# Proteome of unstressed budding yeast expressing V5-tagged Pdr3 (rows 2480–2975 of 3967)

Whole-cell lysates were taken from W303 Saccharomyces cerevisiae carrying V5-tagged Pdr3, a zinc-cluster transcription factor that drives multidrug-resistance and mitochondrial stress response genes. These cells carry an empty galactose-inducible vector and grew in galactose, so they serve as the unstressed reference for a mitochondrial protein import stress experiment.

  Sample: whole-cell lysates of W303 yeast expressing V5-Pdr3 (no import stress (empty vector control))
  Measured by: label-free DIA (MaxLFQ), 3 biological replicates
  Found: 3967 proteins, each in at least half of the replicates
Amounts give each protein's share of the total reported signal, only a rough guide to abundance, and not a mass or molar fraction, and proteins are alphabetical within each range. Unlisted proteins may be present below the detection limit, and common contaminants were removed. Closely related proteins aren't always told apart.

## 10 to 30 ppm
Assembly-complementing factor 4 (ACF4); Alpha1-proteinase inhibitor-degradation deficient protein 37 (ADD37); ATPase expression protein 1, mitochondrial (AEP1); ATPase expression protein 2, mitochondrial (AEP2); Altered inheritance of mitochondria protein 32 (AIM32); Altered inheritance of mitochondria protein 46, mitochondrial (AIM46); Altered inheritance of mitochondria protein 6 (AIM6); Dol-P-Man:Man(5)GlcNAc(2)-PP-Dol alpha-1,3-mannosyltransferase (ALG3); Dolichyl pyrophosphate Man9GlcNAc2 alpha-1,3-glucosyltransferase (ALG6); Magnesium transporter ALR1 (ALR1); Peroxisomal adenine nucleotide transporter 1 (ANT1).
Scramblase ANY1 (ANY1); AP-2 complex subunit beta (APL1); AP-3 complex subunit beta (APL6); AP-3 complex subunit mu (APM3); Inositol polyphosphate multikinase (ARG82); ADP-ribosylation factor-like protein 3 (ARL3); DASH complex subunit ASK1 (ASK1); Nucleoporin ASM4 (ASM4); Serine/threonine-protein kinase ATG1 (ATG1); Autophagy-related protein 21 (ATG21); Ubiquitin-like modifier-activating enzyme ATG7 (ATG7).
Mitochondrial ATPase complex subunit ATP10 (ATP10); Inositol phosphorylceramide synthase catalytic subunit AUR1 (AUR1); Vacuolar amino acid transporter 7 (AVT7); Leu/Val/Ile amino-acid permease (BAP2); Indoleamine 2,3-dioxygenase (BNA2); Protein BNI1 (BNI1); Bile pigment transporter 1 (BPT1); Transcription factor IIIB 70 kDa subunit (BRF1); Pre-mRNA-splicing helicase BRR2 (BRR2); Geranylgeranyl pyrophosphate synthase BTS1 (BTS1); Putative pyridoxal kinase BUD17 (BUD17).
Bud site selection protein 20 (BUD20); Bud site selection protein 27 (BUD27); Serine/threonine-protein kinase CAK1 (CAK1); 5-demethoxyubiquinone hydroxylase, mitochondrial (CAT5); Cytochrome B pre-mRNA-processing protein 2 (CBP2); Anaphase-promoting complex subunit CDC16 (CDC16); Cell division control protein 24 (CDC24); Cell division control protein 4 (CDC4); DNA ligase 1 (CDC9); Cleavage factor two protein 2 (CFT2); Chitin synthase 1 (CHS1).
Serine/threonine-protein kinase CLA4 (CLA4); Cardiolipin-specific deacylase 1, mitochondrial (CLD1); Calnexin homolog (CNE1); Chaotic nuclear migration protein 67 (CNM67); Cytochrome oxidase assembly factor 4 (COA4); Conserved oligomeric Golgi complex subunit 1 (COG1); Conserved oligomeric Golgi complex subunit 4 (COG4); Conserved oligomeric Golgi complex subunit 7 (COG7); Ubiquinone biosynthesis protein COQ4, mitochondrial (COQ4); Protoheme IX farnesyltransferase, mitochondrial (COX10); Cytochrome c oxidase subunit 7, mitochondrial (COX7).
Lipid-anchored plasma membrane protein CPP1 (CPP1); Cholinephosphotransferase 1 (CPT1); Mitochondrial carnitine carrier (CRC1); Protein CRT10 (CRT10); Transcriptional regulator CRZ1 (CRZ1); Calcium permeable stress-gated cation channel 1 (CSC1); 2-acyl-1-lysophosphatidylinositol acyltransferase (CST26); ATF/CREB activator 2 (CST6); Chromosome transmission fidelity protein 8 (CTF8); CUE domain-containing protein CUE4 (CUE4); Pre-mRNA-splicing factor CWC21 (CWC21).
DASH complex subunit DAM1 (DAM1); Putative uridine kinase DAS2 (DAS2); Oligo(A)/oligo(T)-binding protein (DAT1); ATP-dependent RNA helicase DBP1 (DBP1); Deoxycytidylate deaminase (DCD1); Phosphatase DCR2 (DCR2); Transcriptional regulatory protein DEP1 (DEP1); Dihydrofolate reductase (DFR1); CTP-dependent diacylglycerol kinase 1 (DGK1); Protein DOM34 (DOM34); Protein DOP1 (DOP1).
Transcriptional regulatory protein DOT6 (DOT6); DNA polymerase epsilon subunit C (DPB3); CWF19-like protein DRN1 (DRN1); Protein transport protein DSL1 (DSL1); DASH complex subunit DUO1 (DUO1); Nonsense-mediated mRNA decay factor EBS1 (EBS1); 3,2-trans-enoyl-CoA isomerase (ECI1); Probable ATP-dependent RNA helicase DHR1 (ECM16); Enhancer of mRNA-decapping protein 1 (EDC1); Protein-lysine N-methyltransferase EFM2 (EFM2); Protein EFR3 (EFR3).
Elongin-C (ELC1); Elongator complex protein 6 (ELP6); Early meiotic induction protein 1 (EMI1); Sodium/potassium exporting P-type ATPase 1 (ENA1); Ribosome biogenesis protein ENP2 (ENP2); Epsin-4 (ENT4); Serine/threonine-protein kinase ENV7 (ENV7); Delta(14)-sterol reductase ERG24 (ERG24); Enolase-related protein 3 (ERR3/ERR1/ERR2); FAD-linked sulfhydryl oxidase ERV2 (ERV2); ER-derived vesicles protein ERV41 (ERV41).
Uncharacterized transporter ESBP6 (ESBP6); Silent chromatin protein ESC1 (ESC1); Pre-rRNA-processing protein ESF2 (ESF2); EST/SMG-like protein 2 (ESL2); Exocyst complex component EXO70 (EXO70); Flavin adenine dinucleotide synthase (FAD1); 5-formyltetrahydrofolate cyclo-ligase (FAU1); rRNA-processing protein FCF2 (FCF2); Fork head protein homolog 1 (FKH1); Flavin carrier protein 1 (FLC1); Mitochondrial membrane protein FMP33 (FMP33).
Protein adenylyltransferase SelO, mitochondrial (FMP40); Methionyl-tRNA formyltransferase, mitochondrial (FMT1); Glycerol uptake/efflux facilitator protein (FPS1); Calcium-binding protein NCS-1 (FRQ1); Uridine permease (FUI1); ATP-dependent helicase FUN30 (FUN30); Small ribosomal subunit protein mS41 (FYV4); Protein FYV6 (FYV6); Mitofusin FZO1 (FZO1); GPI transamidase component GAA1 (GAA1); SNF1 protein kinase subunit beta-3 (GAL83).
Divalent cation/proton antiporter GDT1 (GDT1); Phosphatidylglycerophosphatase GEP4, mitochondrial (GEP4); Genetic interactor of prohibitin 7, mitochondrial (GEP7); GID complex subunit 7 (GID7); GLC7-interacting protein 2 (GIP2); mRNA export factor GLE1 (GLE1); mRNA export factor GLE2 (GLE2); Glucose N-acetyltransferase 1 (GNT1); Guanine nucleotide-binding protein subunit beta 1 (GPB1); GPN-loop GTPase 2 (GPN2); Glycine--tRNA ligase 2 (GRS2).
Monothiol glutaredoxin-6 (GRX6); Membrane-bound O-acyltransferase GUP1 (GUP1); Probable GTPase-activating protein GYL1 (GYL1); Transcriptional activator HAA1 (HAA1); ATP-dependent RNA helicase HCA4 (HCA4); Elongation factor 3B (HEF3); Inner nuclear membrane protein HEH2 (HEH2); Protoporphyrinogen oxidase (HEM14); HMG2-induced ER-remodeling protein 1 (HER1); SAGA complex subunit HFI1 (HFI1); Histidinol-phosphatase (HIS2).
Protein HLJ1 (HLJ1); Choline transporter (HNM1); Histone promoter control protein 2 (HPC2); ERAD-associated E3 ubiquitin-protein ligase component HRD3 (HRD3); Protein arginine N-methyltransferase HSL7 (HSL7); Probable glutathione-independent glyoxalase HSP33 (HSP33/SNO4/HSP32); NAD-dependent protein deacetylase HST2 (HST2); Homocysteine/cysteine synthase (HSU1); E3 ubiquitin-protein ligase HUL5 (HUL5); Isoamyl acetate-hydrolyzing esterase (IAH1); Ino eighty subunit 3 (IES3).
Ino eighty subunit 4 (IES4); Chromatin-remodeling complex subunit IES6 (IES6); Elongator complex protein 5 (IKI1); Oligo-1,6-glucosidase IMA5 (IMA5); Inositol monophosphatase 2 (INM2); Chromatin-remodeling ATPase INO80 (INO80); ISWI one complex protein 3 (IOC3); Proteasome chaperone 3 (IRC25); Increased recombination centers protein 6 (IRC6); Imitation switch two complex protein 1 (ITC1); Protein IVY1 (IVY1).
ADIPOR-like receptor IZH2 (IZH2); J-type co-chaperone JAC1, mitochondrial (JAC1); Protein JSN1 (JSN1); Importin beta-like protein KAP122 (KAP122); Inositol hexakisphosphate kinase 1 (KCS1); Kelch repeat-containing protein 2 (KEL2); Serine/threonine-protein kinase KIN2 (KIN2); Serine/threonine-protein kinase KIN28 (KIN28); Serine/threonine-protein kinase KIN4 (KIN4); Mitogen-activated protein kinase KSS1 (KSS1); Proline-rich protein LAS17 (LAS17).
U3 small nucleolar ribonucleoprotein protein LCP5 (LCP5); Protein LDB19 (LDB19); Lipid droplet hydrolase 1 (LDH1); Lipid droplet organization protein LDO16 (LDO16); NAD(P)H-dependent FMN reductase LOT6 (LOT6); Phospholipid:diacylglycerol acyltransferase (LRO1); Target of rapamycin complex subunit LST8 (LST8); Lysine-specific permease (LYP1); Repressor of RNA polymerase III transcription MAF1 (MAF1); Protein MAK11 (MAK11); Protein MAK16 (MAK16).
Sister chromatid cohesion protein 1 (MCD1); GPI ethanolamine phosphate transferase 1 (MCD4); ABC1 family protein MCP2 (MCP2); Mitochondrial DnaJ homolog 2 (MDJ2); N-terminal acetyltransferase B complex subunit MDM20 (MDM20); Negative regulator of sporulation MDS3 (MDS3); Mediator of RNA polymerase II transcription subunit 1 (MED1); Mediator of RNA polymerase II transcription subunit 6 (MED6); Mediator of RNA polymerase II transcription subunit 7 (MED7); Mediator of RNA polymerase II transcription subunit 8 (MED8); Adenylyl-sulfate kinase (MET14).
Sulfate adenylyltransferase (MET3); Protein MGA2 (MGA2); Protein MGR2 (MGR2); MAP-homologous protein 1 (MHP1); Transcriptional regulator MIT1 (MIT1); Manganese resistance protein MNR2 (MNR2); CBK1 kinase activator protein MOB2 (MOB2); Protein disulfide-isomerase MPD1 (MPD1); Protein MPE1 (MPE1); Peptide chain release factor 1, mitochondrial (MRF1); Mannose 6-phosphate receptor-like protein 1 (MRL1).
Large ribosomal subunit protein bL33m (MRPL39); Small ribosomal subunit protein uS11m (MRPS18); MIOREX complex component 12 (MRX12); MIOREX complex component 3 (MRX3); Zinc finger protein MSN2 (MSN2); Arginine--tRNA ligase, mitochondrial (MSR1); Maintenance of telomere capping protein 3, mitochondrial (MTC3); Mitochondrial translation factor 2 (MTF2); eRF1 methyltransferase catalytic subunit MTQ2 (MTQ2); mRNA transport regulator MTR10 (MTR10); Protein MUK1 (MUK1).
Protein MUM2 (MUM2); Myosin-1 (MYO1); Myosin-3 (MYO3); Mitochondrial zinc maintenance protein 1, mitochondrial (MZM1); ATP-dependent helicase NAM7 (NAM7); Cytosolic Fe-S cluster assembly factor NAR1 (NAR1); N-terminal acetyltransferase A complex subunit NAT1 (NAT1); NPC intracellular sterol transporter 1-related protein 1 (NCR1); Cytoplasmic tRNA 2-thiolation protein 2 (NCS2); RNA exonuclease NGL2 (NGL2); Nicotinamide/nicotinic acid mononucleotide adenylyltransferase 2 (NMA2).
Nucleolar complex protein 4 (NOC4); General negative regulator of transcription subunit 3 (NOT3); Ectonucleotide pyrophosphatase/phosphodiesterase 1 (NPP1); Nicotinamide riboside kinase (NRK1); Protein NSG1 (NSG1); Protein N-terminal amidase (NTA1); Kinetochore protein NUF2 (NUF2); Nucleoporin NUP100/NSP100 (NUP100); Mediator of RNA polymerase II transcription subunit 10 (NUT2); Mitochondrial intermediate peptidase (OCT1); Methyltransferase OMS1, mitochondrial (OMS1).
Protein OPI10 (OPI10); Phosphatidyl-N-methylethanolamine N-methyltransferase (OPI3); Oxysterol-binding protein homolog 3 (OSH3); Dolichyl-diphosphooligosaccharide--protein glycosyltransferase subunit OST6 (OST6); Oxidation resistance protein 1 (OXR1); Phosphatidic acid phosphohydrolase 1 (PAH1); PAN2-PAN3 deadenylation complex catalytic subunit PAN2 (PAN2); PAB1-binding protein 2 (PBP2); EKC/KEOPS complex subunit PCC1 (PCC1); Protein PCF11 (PCF11); Choline-phosphate cytidylyltransferase (PCT1).
ATP-dependent permease PDR15 (PDR15); Carboxypeptidase Y-deficient protein 8 (PEP8); Peroxisomal membrane protein PEX14 (PEX14); Peroxisome assembly protein 22 (PEX22); Peroxisomal membrane protein PEX29 (PEX29); Vacuolar membrane protease (PFF1); 6-phosphofructo-2-kinase 1 (PFK26); Profilin (PFY1); Probable prephenate dehydratase (PHA2); Transcriptional regulatory protein PHO23 (PHO23); Inorganic phosphate transporter PHO84 (PHO84).
Protein interacting with Hsp90 1 (PIH1); Serine/threonine-protein kinase PKH1 (PKH1); Negative regulator of sporulation PMD1 (PMD1); Probable dolichyl-phosphate-mannose--protein mannosyltransferase 7 (PMT7); Peptide-N(4)-(N-acetyl-beta-glucosaminyl)asparagine amidase (PNG1); Pentamidine resistance factor, mitochondrial (PNT1); DNA polymerase delta catalytic subunit (POL3); Nucleoporin POM34 (POM34); Ribonucleases P/MRP protein subunit POP1 (POP1); Ribonuclease P/MRP protein subunit POP5 (POP5); Serine/threonine-protein phosphatase 4 catalytic subunit (PPH3).
Endopolyphosphatase (PPN1); DNA primase small subunit (PRI1); DNA primase large subunit (PRI2); Pheromone-regulated membrane protein 8 (PRM8); Pre-mRNA-splicing ATP-dependent RNA helicase PRP28 (PRP28); U1 small nuclear ribonucleoprotein component PRP42 (PRP42); Serine/threonine-protein kinase PRR1 (PRR1); DNA replication complex GINS protein PSF2 (PSF2); RING finger protein PSH1 (PSH1); Serine/threonine-protein kinase PSK1 (PSK1); Serine/threonine-protein phosphatase 4 regulatory subunit 3 (PSY2).
Tyrosine-protein phosphatase 1 (PTP1); Proline dehydrogenase, mitochondrial (PUT1); Paxillin-like protein 1 (PXL1); tRNA N6-adenosine threonylcarbamoyltransferase, mitochondrial (QRI7); Flap endonuclease 1 (RAD27); DNA repair and recombination protein RAD52 (RAD52); Serine/threonine-protein kinase RAD53 (RAD53); DNA repair protein RAD7 (RAD7); Trans-acting factor D (RAF1); Protein farnesyltransferase subunit beta (RAM1); Regulator of V-ATPase in vacuolar membrane protein 2 (RAV2).
RNA polymerase II-associated protein RBA50 (RBA50); Calcipressin-like protein (RCN1); Protein RCR1 (RCR1); Recyclin-1 (RCY1); Replication factor C subunit 5 (RFC5); Repression factor of MSEs protein 1 (RFM1); Man(5)GlcNAc(2)-PP-dolichol translocation protein RFT1 (RFT1); Regulator of the glycerol channel 1 (RGC1); Rho-GTPase-activating protein RGD2 (RGD2); Mediator of RNA polymerase II transcription subunit 14 (RGR1); GTP-binding protein RHO2 (RHO2).
GTP-binding protein RHO4 (RHO4); Serine/threonine-protein kinase RIM11/MSD1 (RIM11); Meiotic activator RIM4 (RIM4); Pre-rRNA-processing protein RIX1 (RIX1); Ribosomal lysine N-methyltransferase 4 (RKM4); E3 ubiquitin-protein ligase listerin (RKR1); Ribonuclease H2 subunit B (RNH202); Ribonuclease H2 subunit C (RNH203); Ribonuclease T2-like (RNY1); ATP-dependent RNA helicase ROK1 (ROK1); Non-SCF-type F-box protein ROY1 (ROY1).
DNA-directed RNA polymerase I subunit RPA14 (RPA14); DNA-directed RNA polymerase I subunit RPA34 (RPA34); DNA-directed RNA polymerase III subunit RPC10 (RPC11); DNA-directed RNA polymerase III subunit RPC8 (RPC25); Ribonuclease P protein component, mitochondrial (RPM2); 26S proteasome regulatory subunit RPN14 (RPN14); Ribonuclease P/MRP protein subunit RPP1 (RPP1); Ribosome quality control complex subunit 1 (RQC1); Ribosome-recycling factor, mitochondrial (RRF1); Ribosomal RNA-processing protein 15 (RRP15); ATP-dependent rRNA helicase RRP3 (RRP3).
Exosome complex component RRP40 (RRP40); Ribosomal RNA-processing protein 9 (RRP9); Ribosome assembly protein 3 (RSA3); Chromatin structure-remodeling complex subunit RSC2 (RSC2); Chromatin structure-remodeling complex protein RSC30 (RSC30); Chromatin structure-remodeling complex protein RSC58 (RSC58); Ribosome assembly protein RSM22, mitochondrial (RSM22); RNA polymerase-associated protein RTF1 (RTF1); Zinc finger protein RTS2 (RTS2); Protein phosphatase type 2A regulatory subunit RTS3 (RTS3); Histone chaperone RTT106 (RTT106).
Transcriptional regulatory protein RXT3 (RXT3); SCF-associated factor 1 (SAF1); Sorting assembly machinery 50 kDa subunit (SAM50); Protein SAN1 (SAN1); Steryl acetyl hydrolase 1 (SAY1); DnaJ-related protein SCJ1 (SCJ1); COMPASS component SDC1 (SDC1); Succinate dehydrogenase assembly factor 4, mitochondrial (SDH8); Transcriptional regulatory protein SDS3 (SDS3); Signal peptidase complex catalytic subunit SEC11 (SEC11); Exocyst complex component SEC15 (SEC15).
Exocyst complex component SEC3 (SEC3); Integral membrane protein SED5 (SED5); Serine/threonine-protein kinase BUR1 (SGV1); SWI5-dependent HO expression protein 3 (SHE3); High osmolarity signaling protein SHO1 (SHO1); Protein SIP5 (SIP5); Suppressor of lethality of KEX2 GAS1 double null mutant protein 1 (SKG1); Protein SKG6 (SKG6); Transcription factor SKN7 (SKN7); Serine/threonine-protein kinase SKY1 (SKY1); N-acetyltransferase SLI1 (SLI1).
Osmosensing histidine protein kinase SLN1 (SLN1); Ribosome biogenesis protein SLX9 (SLX9); Structural maintenance of chromosomes protein 1 (SMC1); Small nuclear ribonucleoprotein Sm D2 (SMD2); Protein SNA3 (SNA3); SWI/SNF chromatin-remodeling complex subunit SNF5 (SNF5); Transcription regulatory protein SNF6 (SNF6); Pyridoxal 5'-phosphate synthase subunit SNO1 (SNO1); Protein SNQ2 (SNQ2); 23 kDa U4/U6.U5 small nuclear ribonucleoprotein component (SNU23); U1 small nuclear ribonucleoprotein component SNU71 (SNU71).
Sorting nexin-3 (SNX3); Sorting nexin-41 (SNX41); Protein SOK1 (SOK1); Protein SOK2 (SOK2); 27S pre-rRNA (guanosine(2922)-2'-O)-methyltransferase (SPB1); Spindle pole body component SPC42 (SPC42); Spindle pole body component SPC98 (SPC98); Stationary phase protein 4 (SPG4); Pre-mRNA-splicing factor SPP382 (SPP382); SAGA complex subunit SPT3 (SPT3); Mediator of RNA polymerase II transcription subunit 17 (SRB4).
Mediator of RNA polymerase II transcription subunit 18 (SRB5); Guanine nucleotide exchange factor SRM1 (SRM1); Protein SRN2 (SRN2); Signal recognition particle subunit SRP14 (SRP14); Protein SSD1 (SSD1); MAP kinase kinase kinase SSK2 (SSK2); ERAD-associated E3 ubiquitin-protein ligase DOA10 (SSM4); Pheromone alpha factor receptor (STE2); Serine/threonine-protein kinase STE20 (STE20); Transcription initiation factor IIB (SUA7); Suppressor of mar1-1 protein (SUM1).
SAGA complex subunit SUS1 (SUS1); SWI/SNF chromatin-remodeling complex subunit SWI1 (SWI1); SWI/SNF global transcription activator complex subunit SWP82 (SWP82); Pre-mRNA-splicing factor SYF2 (SYF2); SMY2 homolog 2 (SYH1); Synchronized import protein 1 (SYO1); Transcription initiation factor TFIID subunit 11 (TAF11); Transcription initiation factor TFIID subunit 2 (TAF2); Transcription initiation factor TFIID subunit 4 (TAF4); Transcription initiation factor TFIID subunit 8 (TAF8); Tafazzin (TAZ1).
tRNA threonylcarbamoyladenosine dehydratase 1 (TCD1); Mitochondrial chaperone TCM62 (TCM62); Serine/threonine-protein kinase TDA1 (TDA1); Protein TEX1 (TEX1); Transcription initiation factor IIE subunit alpha (TFA1); Transcription factor tau 131 kDa subunit (TFC4); Transcription factor tau 55 kDa subunit (TFC7); Thiamine biosynthetic bifunctional enzyme (THI6); Thiamine pyrophosphokinase (THI80); Mitochondrial import inner membrane translocase subunit TIM12 (TIM12); t-SNARE affecting a late Golgi compartment protein 2 (TLG2).
Protein TMA23 (TMA23); Uncharacterized membrane protein TOS7 (TOS7); cAMP-dependent protein kinase type 3 (TPK3); SAGA complex/NuA4 acetyltransferase complex subunit TRA1 (TRA1); Protein TRI1 (TRI1); tRNA (guanine(9)-N1)-methyltransferase (TRM10); tRNA wybutosine-synthesizing protein 2 (TRM12); tRNA:m(4)X modification enzyme TRM13 (TRM13); tRNA (uracil-O(2)-)-methyltransferase (TRM44); Trafficking protein particle complex II-specific subunit 65 (TRS65); NEDD8-conjugating enzyme UBC12 (UBC12).
Ubiquitin carboxyl-terminal hydrolase 12 (UBP12); E3 ubiquitin-protein ligase UBR1 (UBR1); UBX domain-containing protein 3 (UBX3); Syntaxin UFE1 (UFE1); ULP1-interacting protein 3 (UIP3); Ubiquitin-like-specific protease 1 (ULP1); Nucleolar pre-ribosomal-associated protein 2 (URB2); Protein transport protein USE1 (USE1); U3 small nucleolar RNA-associated protein 11 (UTP11); U3 small nucleolar RNA-associated protein 18 (UTP18); U3 small nucleolar RNA-associated protein 4 (UTP4).
U3 small nucleolar RNA-associated protein 7 (UTP7); Syntaxin VAM3 (VAM3); Vacuolar morphogenesis protein 7 (VAM7); Phosphopantothenoylcysteine decarboxylase subunit VHS3 (VHS3); V-type proton ATPase subunit c'' (VMA16); tRNA endonuclease VMS1 (VMS1); Vacuolar protein sorting-associated protein 17 (VPS17); Vacuolar protein-sorting-associated protein 24 (VPS24); Vacuolar protein sorting-associated protein 28 (VPS28); Vacuolar protein sorting-associated protein 29 (VPS29); Vacuolar protein sorting-associated protein 52 (VPS52).
Vacuolar protein sorting-associated protein 53 (VPS53); Vacuolar protein sorting-associated protein 54 (VPS54); Transcriptional modulator WTM2 (WTM2); AP-1-like transcription factor YAP1 (YAP1); Putative GPI-anchored protein YAR066W (YAR066W/YHR214W); Uncharacterized membrane protein YCR061W (YCR061W); D-ribulokinase YDR109C (YDR109C); Uncharacterized protein YDR239C (YDR239C); Uncharacterized protein YDR391C (YDR391C); Probable aminopeptidase YDR415C (YDR415C); Sterol esterase 2 (YEH2).
Uncharacterized protein YEL043W (YEL043W); Uncharacterized protein YER034W (YER034W); Putative uncharacterized oxidoreductase YGL039W (YGL039W); Uncharacterized protein YGL041W-A, mitochondrial (YGL041W-A); Uncharacterized protein YGL108C (YGL108C); Uncharacterized membrane protein YGL140C (YGL140C); Putative 2-hydroxyacid dehydrogenase YGL185C (YGL185C); Uncharacterized protein YGR117C (YGR117C); Uncharacterized protein YGR122W (YGR122W); Uncharacterized protein YGR126W (YGR126W); Putative elongation factor 1 gamma homolog (YGR201C).
Uncharacterized protein YHR097C (YHR097C); Protein IMPACT homolog (YIH1); Uncharacterized protein YIL002W-A (YIL002W-A); PUP1 protein homolog (YIL077C); Uncharacterized protein YJL049W (YJL049W); Inactive deaminase YJL070C (YJL070C); Uncharacterized protein YJR154W (YJR154W); Uncharacterized protein YKL075C (YKL075C); Uncharacterized oxidoreductase YKL107W (YKL107W); Uncharacterized protein YLR287C (YLR287C); Asparagine synthetase domain-containing protein YML096W (YML096W).
Uncharacterized plasma membrane protein YNL194C (YNL194C); Transmembrane protein 115 homolog (YOL107W); Probable phospholipase YOR022C, mitochondrial (YOR022C); dTTP/UTP pyrophosphatase (YOR111W); Serine/threonine-protein kinase YPK2/YKR2 (YPK2); ABC1 family protein YPL109C, mitochondrial (YPL109C); WD repeat-containing protein YPL247C (YPL247C); Aspartic proteinase 3 (YPS1); UPF0744 protein YSC83 (YSC83); Endoribonuclease YSH1 (YSH1); ATPase histone chaperone YTA7 (YTA7).
Calcium channel YVC1 (YVC1).